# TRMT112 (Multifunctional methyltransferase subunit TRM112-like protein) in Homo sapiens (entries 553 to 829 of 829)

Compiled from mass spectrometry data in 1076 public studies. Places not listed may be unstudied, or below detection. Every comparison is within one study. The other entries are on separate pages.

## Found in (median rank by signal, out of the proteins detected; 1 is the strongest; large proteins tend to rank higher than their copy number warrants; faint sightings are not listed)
macrophages — no. 2400 of 3900 (1 study)
MFM223 and MDA-MB-231 cells — no. 3200 of 6900 (1 study)
pericytes — no. 3100 of 6500 (1 study)
induced hepatocytes — no. 2900 of 5900 (1 study)
right atrial appendage — no. 2400 of 3900 (1 study)
Hep3B2.1-7 cells — no. 3100 of 6600 (1 study)
nasal epithelium ALI culture — no. 2500 of 4300 (1 study)
GP2d cells — no. 3100 of 6200 (1 study)
myoblasts — no. 2300 of 3400 (1 study)
monocytes — no. 2400 of 3900 (1 study)
stem cell-derived cardiomyocyte aggregates — no. 2500 of 4000 (1 study)
NCI-H929 cells — no. 3600 of 8500 (1 study)
293T cells (Homo sapiens with Severe acute respiratory syndrome coronavirus 2) — no. 3400 of 7600 (1 study)
colon — no. 2700 of 4600 (4 studies, 1100 to 2900)
colorectal adenoma — no. 3100 of 6300 (2 studies, 1800 to 4400)
myocardium — no. 3000 of 6000 (1 study)
cerebral cortex — no. 2300 of 3300 (2 studies, 590 to 3900)
nasal epithelium ALI culture (Homo sapiens with Severe acute respiratory syndrome coronavirus 2) — no. 2600 of 4300 (1 study)
mature monocyte-derived dendritic cells (Homo sapiens with human herpesvirus 2) — no. 2500 of 3800 (1 study)
iPSC-derived retinal pigment epithelium — no. 3500 of 7600 (1 study)
monocyte-derived mature dendritic cells (Homo sapiens with Human alphaherpesvirus 1) — no. 2500 of 3900 (1 study)
lung — no. 3400 of 7300 (4 studies, 2100 to 4000)
imBMEP-A cells — no. 2400 of 3500 (1 study)
exocrine pancreas — no. 3100 of 5800 (2 studies, 2100 to 4100)
Tig120 fibroblasts — no. 2400 of 3500 (1 study)
KBM-7 cells — no. 3500 of 7500 (1 study)
HCCLM3 cells — no. 3100 of 5800 (1 study)
TEX cells — no. 3300 of 6800 (1 study)
patient-derived tumoroids — no. 3300 of 6600 (1 study)
mature monocyte-derived dendritic cells (Homo sapiens with human herpesvirus 1) — no. 2500 of 3800 (1 study)
pancreatic islets — no. 3100 of 5800 (2 studies, 2800 to 3400)
OKF6/TERT1 cells — no. 2700 of 4100 (1 study)
skull bone marrow — no. 2700 of 4300 (1 study)
brain — no. 2900 of 5100 (3 studies, 2100 to 3900)
intestinal organoid monolayers (Homo sapiens with microbial community) — no. 3300 of 6300 (1 study)
bone marrow mesenchymal stem cells — no. 2600 of 4000 (1 study)
neuroblastoma cells — no. 2600 of 3800 (1 study)
skin — no. 3000 of 5200 (3 studies, 2400 to 3700)
thyroid gland — no. 2700 of 4100 (2 studies, 2600 to 2700)
HFFF-TERT fibroblasts (Homo sapiens with Vaccinia virus) — no. 3500 of 6900 (2 studies, 3200 to 3800)
K029A cells — no. 3400 of 6600 (1 study)
craniopharyngioma — no. 3100 of 5300 (1 study)
A549-hACE2 cells — no. 3500 of 6700 (1 study)
A549-hACE2 cells (Homo sapiens with Severe acute respiratory syndrome coronavirus 2) — no. 3500 of 6700 (1 study)
iPSC-derived endothelial cells — no. 3500 of 6700 (1 study)
HFFF-TERT fibroblasts — no. 3500 of 6900 (2 studies, 3100 to 3900)
naive pluripotent stem cells — no. 2800 of 4300 (1 study)
Huh7 cells (Homo sapiens with SARS coronavirus) — no. 3400 of 6500 (1 study)
fibroblasts (Homo sapiens with human cytomegalovirus) — no. 3500 of 6600 (1 study)
neutrophils — no. 3000 of 5000 (1 study)
coronary artery smooth muscle cells — no. 2700 of 3800 (1 study)
HFFF-TERT fibroblasts (Homo sapiens with Human betaherpesvirus 5) — no. 3600 of 7000 (2 studies, 3200 to 4000)
cancer-associated fibroblasts — no. 3600 of 6700 (2 studies, 2800 to 4300)
LM2 cells — no. 3700 of 7400 (1 study)
ovarian clear cell carcinoma cells — no. 3400 of 6100 (1 study)
iPSC-derived astrocytes (Homo sapiens with JC polyomavirus) — no. 3800 of 7600 (1 study)
skin-derived mast cells — no. 2800 of 4100 (1 study)
1BR3-hTERT cells — no. 3800 of 7400 (1 study)
lentoid bodies — no. 4100 of 8700 (1 study)
CD4+CCR6+ T cells — no. 3200 of 5000 (1 study)
carotid atherosclerotic plaque — no. 3000 of 4400 (1 study)
pancreas — no. 3600 of 6200 (1 study)
kidney tubulointerstitium — no. 3800 of 6800 (1 study)
astrocytes (Homo sapiens with Severe acute respiratory syndrome coronavirus 2) — no. 3400 of 5600 (1 study)
HFFF2 cells — no. 3800 of 6700 (1 study)
pancreatic tumor — no. 4300 of 8200 (2 studies, 4200 to 4300)
interventricular septum — no. 3500 of 5400 (1 study)
MEL202 R625G-DEG cells — no. 4200 of 7900 (1 study)
NCI-H1568 cells — no. 4000 of 7200 (1 study)
iPSC-derived neuronal cells — no. 4100 of 7600 (1 study)
heart left ventricle — no. 3500 of 5500 (3 studies, 2000 to 3700)
astrocytes (Homo sapiens with Human immunodeficiency virus 1 with Severe acute respiratory syndrome coronavirus 2) — no. 3600 of 5600 (1 study)
prefrontal cortex — no. 4500 of 8500 (1 study)
N/TERT-1 keratinocytes — no. 4000 of 6900 (1 study)
cultured breast cell line — no. 4100 of 6900 (1 study)
mammary xenograft tumor (Homo sapiens with Mus musculus) — no. 4400 of 8100 (1 study)
kidney tubular epithelial cells — no. 4700 of 9200 (1 study)
MDA-MB-231-LM2 cells — no. 3700 of 5600 (1 study)
white matter — no. 4200 of 6900 (1 study)
Hs 578T cells — no. 3800 of 5800 (1 study)
exocrine pancreas parenchyma — no. 3900 of 5900 (1 study)
iPSC-derived neural cells — no. 4700 of 8300 (1 study)
HFFF2 cells (Homo sapiens with Human betaherpesvirus 5) — no. 4300 of 6800 (1 study)
OCI-Ly1 cells — no. 4600 of 7900 (1 study)
SNU-423 cells — no. 4200 of 6600 (1 study)
cervical squamous cell carcinoma cells — no. 4200 of 6300 (1 study)
MCF7 and T47D cells — no. 4500 of 7400 (1 study)
placenta barrier model — no. 4500 of 7200 (1 study)
prostate cancer organoids — no. 4500 of 7100 (1 study)
proximal tubular epithelial cells — no. 4400 of 6400 (1 study)
TIG-3 cells — no. 4600 of 6700 (1 study)
metastatic pancreatic ductal adenocarcinoma tumor — no. 4700 of 7000 (1 study)
fibroblasts (Homo sapiens with Murine respirovirus) — no. 4800 of 7300 (1 study)
THP-1 macrophages (Homo sapiens with Vaccinia virus) — no. 5000 of 7200 (1 study)
hippocampal graft (Homo sapiens with Mus musculus) — no. 5200 of 7600 (1 study)
D283 Med cells — no. 6200 of 9600 (1 study)

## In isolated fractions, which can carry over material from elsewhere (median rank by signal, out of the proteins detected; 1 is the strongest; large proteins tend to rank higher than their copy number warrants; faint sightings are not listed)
LAPC-4 cells, extracellular vesicles — no. 270 of 5600 (1 study)
K562 cells, lysosomes — no. 270 of 3700 (1 study)
KE-37 cells, centrosomes — no. 390 of 3000 (1 study)
naive pluripotent stem cells, chromatin — no. 580 of 5600 (1 study)
MDA-MB-231 cells, membranes — no. 610 of 4300 (1 study)
MDA-MB-231 cells, cytosol — no. 620 of 4200 (1 study)
IMR-90 cells, insoluble fraction — no. 850 of 7300 (1 study)
IMR-90 cells, soluble fraction — no. 920 of 7100 (1 study)
HD-MB03 cells, nucleus — no. 550 of 2200 (1 study)
MIA PaCa-2 cells, soluble fraction — no. 560 of 2000 (1 study)
Expi293F cells, extracellular vesicles — no. 710 of 2900 (1 study)
U2OS cells, nucleus — no. 750 of 3100 (1 study)
HEK293F cells, cytosol — no. 740 of 2900 (1 study)
K562 cells, lysosomal insoluble fraction — no. 820 of 3600 (1 study)
16HBE14o- cells, microvesicles — no. 850 of 3800 (1 study)
iPSC-derived motor neurons, synaptosomes — no. 820 of 3300 (1 study)
HEK293 cells, Sarkosyl-soluble fraction — no. 840 of 3300 (1 study)
SU-DHL-5 cells, chromatin — no. 860 of 3400 (1 study)
U2OS cells, microtubule-enriched residue — no. 800 of 2800 (1 study)
MDA-MB-231 cells, nucleus — no. 1000 of 4600 (1 study)
HEK293 cells, cytosol — no. 940 of 3500 (1 study)
U2OS cells, mitochondria-enriched membranes — no. 990 of 3900 (1 study)
H1299 cells, nuclear inclusions — no. 970 of 3300 (1 study)
neuroblastoma xenograft, plasma membrane — no. 1100 of 4400 (1 study)
NGP cells, plasma membrane — no. 1300 of 5500 (1 study)
HEK293F cells, cytoplasm — no. 1300 of 5700 (1 study)
HEK293 cells, mitochondria — no. 1200 of 4800 (2 studies, 750 to 1700)
HEK293T cells, microsomes — no. 1400 of 5600 (1 study)
IMR-5 cells, plasma membrane — no. 1200 of 4500 (1 study)
engineered vascular tissue, ECM-enriched extract (guanidine) — no. 1900 of 7800 (1 study)
A549 cells, late endosomes (Homo sapiens with Influenza A virus) — no. 1900 of 7200 (1 study)
A549 cells, early endosomes (Homo sapiens with Influenza A virus) — no. 2100 of 7400 (1 study)
engineered vascular tissue, soluble extract — no. 2300 of 8100 (1 study)

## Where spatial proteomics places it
cytosol — U2OS cells, NCI-H2009 cells, SGBS adipocytes, THP-1 cells

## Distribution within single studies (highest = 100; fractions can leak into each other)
haematopoietic and lymphoid cancer cell lines 100, large intestine cancer cell lines 75, prostate cancer cell lines 71, bone cancer cell lines 70, down to thyroid cancer cells 44
liver sinusoidal endothelial cells 100, hepatocytes 66, hepatic stellate cells 18
embryoid bodies 100, induced pluripotent stem cells 86, foreskin fibroblasts 40
U-937 cells 100, HL-60 cells 68, PLB-985 cells 61, NB4 cells 53, down to MOLM-13 cells 23
SK-MEL-3 cells 100, SH-4 cells 84, SK-MEL-1 cells 75, G-361 cells 74, down to RPMI-7951 cells 48
TT cells 100, COR-L24 cells 83, SU.86.86 cells 69, KYSE-270 cells 39
HLE cells 100, Hep3B cells 77, PH5CH hepatocytes 74, HLF cells 67, down to HepG2 cells 44
PANC-1 cells 100, HPAC cells 67, AsPC-1 cells 62, Panc 10.05 cells 57, down to MIA PaCa-2 cells 40
HLE cells 100, PH5CM-LTb1 cells 81, PH5CH-LTm cells 78, Hep3B cells 77, down to HepG2 cells 44
PANC-1 cells 100, PANC-1 and stellate cell co-culture 94
PANC-1 cells 100, PANC-1 and stellate cell co-culture 99, pancreatic stellate cells 39
fractions of HEK293T cells: whole 100, microsomes 73, REEP5-positive ER membrane vesicles 46
fractions of HEK293T cells: whole 100, microsomes 69, SEC61b-positive ER membrane vesicles 24

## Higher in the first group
primary B cells isolated from human peripheral blood and cultured; EBV infection (2 days) vs uninfected: 1.5-fold (n=3)
primary B cells isolated from human peripheral blood and cultured; EBV infection (4 days) vs uninfected: 1.3-fold (n=3)
concentrated conditioned medium of human bone marrow-derived multipotent stromal cells cultured in serum-free medium; CHIR99021 plus IFN-gamma vs untreated: 1.9-fold (n=4)
human BT-549 breast cancer cells vs human MCF-10A breast epithelial cells; BT-549 triple-negative breast cancer cells vs non-tumorigenic MCF-10A cells: 1.8-fold (n=9)
primary chronic lymphocytic leukemia B cells from peripheral blood of patients, cultured ex vivo; 48 h after BCR stimulation vs before stimulation: 1.7-fold (n=6)
colon tissue of patients with metastatic colorectal cancer; primary colorectal carcinoma vs normal adjacent mucosa: 2.1-fold (n=4)
colon tissue from colorectal cancer patients; colorectal cancer tumor vs adjacent normal tissue: 1.6-fold (n=45)
human HCT116 colorectal cancer cells; CSC-enriched spheroids in serum-free 3D culture vs adherent parental cells in serum-containing medium: 1.7-fold (n=3)
crude chromatin fraction of human HEK293 cells; heat shock vs control: 2.9-fold (n=3)
crude chromatin fraction of human HEK293 cells; heat shock followed by recovery vs control: 2.9-fold (n=3)
urea-soluble insoluble fraction of human HEK293 cells transfected with huntingtin exon 1 constructs; Httex1 72Q vs Httex1 16Q: 3.4-fold (n=3)
human HT-1080 fibrosarcoma cells; elesclomol with CuCl2 vs vehicle (DMSO): 1.3-fold (n=3)
human imBMEP-A immortalized bone marrow erythroid progenitor cells; day 7 vs day 0 of differentiation: 2.5-fold (n=8)
human induced pluripotent stem cells 201B7 vs human dermal fibroblasts HDF1388 in culture; iPSC 201B7 vs parental dermal fibroblasts: 2-fold (n=3)
human K029A melanoma cells; pitavastatin plus GGPP vs pitavastatin alone, in BRAF-inhibitor resistant cells: 1.4-fold (n=3)
liver tissue from patients with hepatocellular carcinoma; hepatocellular carcinoma tumor vs adjacent non-tumor tissue: 1.7-fold (n=124)
liver tissue of hepatocellular carcinoma patients; hepatocellular carcinoma tumor vs matched adjacent non-tumor tissue: 1.8-fold (n=8)
IL-2 expanded human MAIT cells isolated from blood and cultured; stimulation (anti-CD3/CD28, IL-12, IL-18, 18 h) vs IL-2 only: 1.5-fold (n=4)
human MDA-MB-231 breast cancer cells vs human MCF-10A breast epithelial cells; MDA-MB-231 triple-negative breast cancer cells vs non-tumorigenic MCF-10A cells: 1.9-fold (n=9)
human MDA-MB-435 cells; CPYPP (10 µM, 24 h) vs untreated: 2.5-fold (n=2)
human NCI-H510 small cell lung cancer cells with doxycycline-inducible ONECUT2; ONECUT2 induction with doxycycline vs uninduced: 1.9-fold (n=4)
human OPM2 multiple myeloma cells; 3 nM carfilzomib (16 h) vs DMSO: 1.8-fold (n=3)
human induced pluripotent stem cell-derived retinal pigment epithelium monolayers; 48 h after enzymatic dissociation vs undissociated monolayer: 1.4-fold (n=3)
in vitro differentiated human SGBS adipocytes; 10 µM TBBPS vs DMSO (8 days): 2-fold (n=4)

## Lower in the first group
human 1BR3-hTERT immortalized fibroblasts; 6 Gy irradiation (48 h) vs untreated, in PBRM1 knockout cells: 1.4-fold (n=2)
human bone marrow-derived mesenchymal stromal cells expanded in culture; adipogenic differentiation (14 days) vs undifferentiated: quantified only in MSC (n=5)
human BxPC-3 pancreatic ductal adenocarcinoma cells; RS-35d (20 µM, 24 h) vs DMSO vehicle: 2-fold (n=3)
human cerebral organoids derived from stem cells; day 70 vs day 0 of differentiation: 1.5-fold (n=4)
human cerebral organoids derived from stem cells; day 120 vs day 0 of differentiation: 1.4-fold (n=4)
10-week cortical organoids differentiated from human induced pluripotent stem cells vs human induced pluripotent stem cells (UCLiOO017-A-1 line); cortical organoids (IDMA medium) vs undifferentiated iPSCs: 2.4-fold (n=3)
10-week cortical organoids differentiated from human induced pluripotent stem cells vs human induced pluripotent stem cells (UCLiOO017-A-1 line); cortical organoids (BrainPhys medium) vs undifferentiated iPSCs: 2-fold (n=3)
cultured human cells; STM METTL3 inhibitor vs DMSO: 1.3-fold (n=4)
human neocortex-derived neuroepithelial stem cell cultures; 60 days of differentiation vs undifferentiated stem cells: 2.1-fold (n=3)
human neocortex-derived neuroepithelial stem cell cultures; 90 days of differentiation vs undifferentiated stem cells: 3.8-fold (n=3)
human GSC456 glioblastoma stem cells; YRDC knockdown vs control knockdown, both in high threonine medium: 1.4-fold (n=4)
human HEK293 cells; MRPS27 knockout vs wild type: 1.6-fold (n=4)
human HEK293 cells; MRPS31 knockout vs wild type: 2.2-fold (n=4)
human HEK293 cells; ATP5F1B knockout vs wild type: 1.7-fold (n=3)
human HEK293 wild-type cells; hypoxia (1% O2, 1 week) vs normoxia (21% O2): 1.5-fold (n=3)
human HEK293T cells; DMAC1 knockout vs wild type: 1.7-fold (n=3)
CD34-positive hematopoietic stem cells from mobilized peripheral blood of healthy donors, expanded in vitro; 14 days on 2D polystyrene vs day 0: 1.5-fold (n=4)
differentiated human HepaRG hepatocyte-like cells; high-dose deoxynivalenol vs DMSO vehicle: 1.6-fold (n=4)
human HMC3 microglial cells; narciclasine (24 h) vs DMSO: 1.5-fold (n=3)
human HMC3 microglial cells; Torin2 (24 h) vs DMSO: 1.5-fold (n=3)
human HT-1080 fibrosarcoma cells; miR-940 overexpression vs control pre-miR transfection: 1.5-fold (n=4)
human HT-29 colorectal adenocarcinoma cells; 25 µM mitragynine (24 h) vs DMSO vehicle: 1.6-fold (n=5)
human HT-29 colorectal adenocarcinoma cells; 50 µM mitragynine (24 h) vs DMSO vehicle: 1.7-fold (n=5)
secretome (conditioned medium) of human Huh-7 cells; 5 uM alpha-amanitin (24 h) vs DMSO control: 1.6-fold (n=2)
induced hepatocytes differentiated from human iPSCs in culture vs human induced pluripotent stem cells; induced hepatocytes vs iPSCs, both control: 1.9-fold (n=5)
human hiPSC-derived Ngn2-induced neurons vs human hiPSCs; Ngn2-induced neurons (18 days) vs hiPSCs: 3.5-fold (n=2)
H9 human embryonic stem cells differentiating into induced neurons by NGN2 induction; day 1 vs day 0 of neuronal differentiation: 1.4-fold (n=2)
H9 human embryonic stem cells differentiating into induced neurons by NGN2 induction; day 2 vs day 0 of neuronal differentiation: 1.7-fold (n=2)
H9 human embryonic stem cells differentiating into induced neurons by NGN2 induction; day 4 vs day 0 of neuronal differentiation: 2-fold (n=2)
H9 human embryonic stem cells differentiating into induced neurons by NGN2 induction; day 6 vs day 0 of neuronal differentiation: 2.3-fold (n=2); this study has 3 more such comparisons
human iPSC-derived NGN2-induced glial-free excitatory neurons (igNeurons) differentiated from iPSCs; 9 days of differentiation vs undifferentiated iPSCs: 3.2-fold (n=3)
human iPSC-derived NGN2-induced glial-free excitatory neurons (igNeurons) differentiated from iPSCs; day 40 neurons vs undifferentiated iPSCs: 3.5-fold (n=3)
human iPSC-derived cells carrying doxycycline-inducible NGN2, cultured feeder-free; day 7 of neuronal induction vs undifferentiated iPSCs: 2-fold (n=3)
human iPSC-derived cells carrying doxycycline-inducible NGN2, cultured feeder-free; day 14 of neuronal induction vs undifferentiated iPSCs: 1.8-fold (n=3)
infrarenal abdominal aorta tissue from human adults; aneurysm tissue without thrombus vs control aorta: 2.8-fold (n=5)
human induced pluripotent stem cells differentiated into keratinocytes in culture; day 17 of differentiation vs day 0: 2.5-fold (n=5)
human KOLF2.1J iPSCs differentiated into neurons in culture; day 7 of neuronal differentiation vs undifferentiated iPSCs: 3.2-fold (n=5)
human KOLF2.1J iPSCs differentiated into neurons in culture; day 10 of neuronal differentiation vs undifferentiated iPSCs: 2.6-fold (n=5)
human KOLF2.1J iPSCs differentiated into neurons in culture; day 14 of neuronal differentiation vs undifferentiated iPSCs: 2.3-fold (n=5)
human KOLF2.1J iPSCs differentiated into neurons in culture; day 21 of neuronal differentiation vs undifferentiated iPSCs: 2.4-fold (n=5)
human KOLF2.1J iPSCs differentiated into neurons in culture; day 28 of neuronal differentiation vs undifferentiated iPSCs: 2.1-fold (n=5)
human Ff-I01 iPSCs differentiated into hepatocyte-like cells in 2D culture; day 7 of differentiation vs day 0 iPSCs: 1.6-fold (n=3)
human Ff-I01 iPSCs differentiated into hepatocyte-like cells in 2D culture; day 9 of differentiation vs day 0 iPSCs: 2-fold (n=3)
human Ff-I01 iPSCs differentiated into hepatocyte-like cells in 2D culture; day 11 of differentiation vs day 0 iPSCs: 2.5-fold (n=3)
human Ff-I01 iPSCs differentiated into hepatocyte-like cells in 2D culture; day 13 of differentiation vs day 0 iPSCs: 3.5-fold (n=3); this study has 2 more such comparisons
human jejunal enteroids derived from adult stem cells; basal-out suspension culture vs Matrigel culture, both in differentiation medium for 6 days: 2.1-fold (n=4)
human jejunal enteroids derived from adult stem cells; apical-out suspension culture vs Matrigel culture, both in differentiation medium for 6 days: 2.5-fold (n=4)
human K029A melanoma cells; pitavastatin (24 h) vs DMSO, in BRAF-inhibitor resistant cells: 1.3-fold (n=3)
human K562 cells with SNORD91A gene inactivated; PMA vs untreated, in SNORD91A-inactivated cells: 1.9-fold (n=4)
lysosomes isolated by Lyso-IP from human K562 CRISPRi cells (total lysosomal extract); ATP6V1E1 knockdown vs non-targeting control: 2.1-fold (n=3)
immortalized human KM155C25 skeletal muscle satellite cells; differentiation day 4 (96 h) vs proliferating myoblasts (day -1): 1.4-fold (n=3)
human LNCaP cells; compound T (48 h) vs DMSO: 2-fold (n=3)
human LUHMES cells differentiated towards neurons in culture; day 15 of differentiation vs day 0, wild type: 3.8-fold (n=3)
human MDA-MB-231 breast cancer cells; palbociclib (7 days) vs DMSO, in serum-containing medium: 2.2-fold (n=2)
human MDA-MB-231 breast cancer cells; palbociclib (7 days) vs DMSO, serum-free medium for the last 24 h: 1.7-fold (n=3)
serum-free culture medium of human MDA-MB-231 breast cancer cells; palbociclib (7 days) vs DMSO: 1.4-fold (n=3)
extracellular vesicles secreted by human MOLM-14 acute myeloid leukemia cells; 100 nM crenolanib vs DMSO control: 1.6-fold (n=3)
extracellular vesicles secreted by human MOLM-14 acute myeloid leukemia cells; 10 nM crenolanib plus 50 nM HPI-1 vs DMSO control: 1.8-fold (n=3)
primary human myotubes differentiated in culture from skeletal muscle myoblasts in serum-free medium; IGF1 supplementation vs none, day 5 of differentiation: 1.5-fold (n=4)
human PaTu-8902 pancreatic cancer cells; 500 nM brequinar (7 days) vs DMSO: 1.5-fold (n=3)
human PaTu-8902 pancreatic cancer cells; 5 uM brequinar (7 days) vs DMSO: 1.3-fold (n=3)
human PC3 cells; compound T (48 h) vs DMSO: 1.9-fold (n=3)
human ReNcell neural stem cells differentiated into neurons; day 3 vs day 0 of neuronal induction, 2D culture: 1.8-fold (n=2)
human ReNcell neural stem cells differentiated into neurons; day 8 vs day 0 of neuronal induction, 2D culture: 1.6-fold (n=2)
human RPE1 cells arrested in G1 with palbociclib; palbociclib 6 days vs 2 days: 1.3-fold (n=3)
human SH-SY5Y neuroblastoma cells; retinoic acid in 10% FBS for 6 days vs undifferentiated: 1.7-fold (n=3)
human SH-SY5Y neuroblastoma cells; retinoic acid then retinoic acid plus TPA in 10% FBS for 6 days vs undifferentiated: 2.1-fold (n=3)
human SH-SY5Y neuroblastoma cells; retinoic acid in 3% FBS for 6 days vs undifferentiated: 1.7-fold (n=3)
human SH-SY5Y neuroblastoma cells; retinoic acid then retinoic acid plus TPA in 3% FBS for 6 days vs undifferentiated: 1.7-fold (n=3)
human SKOV3-IP1 ovarian cancer cells; 500 nM decitabine vs untreated: 2.1-fold (n=3)
patient-derived SU-DIPGXIII diffuse midline glioma cells; FB23-2 (8 µM, 24 h) vs DMSO: 2.3-fold (n=3)
human SW1222 colorectal cancer cells; hypoxia vs normoxia, both at pH 6.4: 1.9-fold (n=3)
human SW1222 colorectal cancer cells; acidic pH 6.4 vs pH 7.4, both in hypoxia: 1.6-fold (n=3)
human SW620 colorectal cancer cells; oxaliplatin vs untreated, both with scramble siRNA: 4.1-fold (n=3)
human SW620 colorectal cancer cells; oxaliplatin vs untreated, both with OGT knockdown: 4.9-fold (n=3)
human THP-1 cells; Semliki Forest virus infection vs mock: 1.5-fold (n=4)
culture supernatant of human THP-1 cells; TNF plus cycloheximide (24 h) vs before treatment: 1.6-fold (n=4)
PMA-differentiated human THP-1 macrophages; MVA infection (12 h) vs mock-infected (12 h): 1.3-fold (n=2)
PMA-differentiated human THP-1 macrophages vs human THP-1 cells; PMA-differentiated M0 macrophages vs undifferentiated THP-1 monocytes: 2-fold (n=3)

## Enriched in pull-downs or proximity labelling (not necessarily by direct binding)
anti-HA pull-downs from human A549 cells expressing HA-tagged viral proteins; HA-SARS-CoV ORF9b pull-down vs control pull-down: 5.3-fold (n=4)
anti-FLAG pull-downs from human HAP1 cells; HDAC1-FLAG pull-down vs control pull-down: 2.1-fold (n=3)
anti-GFP pull-downs from human HEK293 cells expressing ZCCHC4-GFP vs anti-GFP pull-downs from human HEK293 cells expressing GFP; ZCCHC4-GFP pull-down vs GFP alone: quantified only in ZCCHC4-GFP (n=6)
streptavidin pull-downs of biotinylated proteins from human HEK293 Flp-In T-REx cells carrying BirA*-FLAG-HDLBP; BirA*-FLAG-HDLBP induced (doxycycline) vs uninduced, both with biotin: quantified only in HDLBP BioID (n=2)
anti-FLAG pull-downs from human HEK293T cells, serum starved for 16 h; FLAG-TTC30B pull-down vs untagged control: 2-fold (n=6)
anti-GFP pull-downs from human HEK293T cells; GFP-PP1-NIPP1 pull-down vs GFP alone: quantified only in GFP-PP1-NIPP1 (n=3)
anti-Flag pull-downs from human HEK293T cells; Flag-p62 pull-down vs empty vector pull-down: 11-fold (n=3)
anti-FLAG pull-downs from human HEK293T cells transfected with 3xFLAG-tagged constructs; 3xFLAG-SidL-H571A pull-down vs 3xFLAG-GFP pull-down: quantified only in SidL-H571A bait (n=3)
GFP-Trap pull-downs from human hTERT-RPE1 cells stably expressing GFP-WDFY2 vs GFP-Trap pull-downs from human hTERT-RPE1 cells stably expressing GFP; GFP-WDFY2 pull-down vs GFP alone: 2.5-fold (n=3)
streptavidin pull-downs from patient-derived glioblastoma culture U3017MG; surface-biotinylated capture vs control capture, hypoxia: quantified only in Surface hypoxia (n=3)
anti-TY-1 pull-downs from human RPE1 hTERT TP53-/- BRCA1-/- cells with dox-inducible BRCA1 constructs; BRCA1 lacking exon 11 pull-down vs empty vector pull-down: quantified only in BRCA1 delta11 (n=3)
streptavidin pull-downs from human U87MG glioma cells; endocytosed biotinylated capture vs control capture, normoxia: 2.9-fold (n=3)

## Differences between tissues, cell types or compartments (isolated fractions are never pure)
Homo sapiens cultured cells; nucleus vs cytoplasm in mock-infected cells: 1.6-fold higher (n=4)
Homo sapiens; cultured fibroblasts vs cultured keratinocytes: 2.2-fold higher (n=5)
Homo sapiens; fibroblasts vs iPSCs: 2.1-fold lower (n=3)
Homo sapiens; foreskin fibroblasts vs H9 embryonic stem cells: 1.4-fold lower (n=3)
Homo sapiens; foreskin fibroblasts vs HS980 embryonic stem cells: 1.3-fold lower (n=3)
Homo sapiens HEK293F cells; nuclear fraction vs cytoplasmic fraction: 1.9-fold lower (n=4)
human HEK293T cells expressing cleavable epitope-tagged SEC61b; microsomes vs cell lysate: 1.5-fold lower (n=3)
Homo sapiens; HepG2 cells vs PH5CH hepatocytes: 1.6-fold lower (n=3)
Homo sapiens; HT-29 cells vs iPSCs: 1.3-fold higher (n=3)
extracellular vesicles from human MDA-MB-231 breast cancer cells; MoVes vs small EVs: 1.7-fold higher (n=3)
human neural stem cells; nucleus vs whole cell input: 1.5-fold lower (n=4)
human neural stem cells; nucleus vs cytosol: 1.6-fold lower (n=4)
Homo sapiens; hSYN1::dTomato+ neurons vs SOX2::EGFP+ progenitors at day 40: 1.4-fold lower (n=3)
human SW480 colorectal cancer cells; small extracellular vesicles vs cell lysate: 3.8-fold lower (n=3)
human SW480 colorectal cancer cells; small membrane-bound remnants vs cell lysate: 4.5-fold lower (n=3)
human SW620 colorectal cancer cells; small extracellular vesicles vs cell lysate: 4.3-fold lower (n=3)
human SW620 colorectal cancer cells; large extracellular vesicles vs cell lysate: 4.5-fold lower (n=3)
human SW620 colorectal cancer cells; small membrane-bound remnants vs cell lysate: 1.9-fold lower (n=3)

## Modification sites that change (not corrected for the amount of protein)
S119 phosphorylation (Q9UI30): human RPE1 epithelial cells; DYRK1B-SFB overexpression (doxycycline, 36 h) vs DYRK1B control line: 2.4-fold lower (n=2)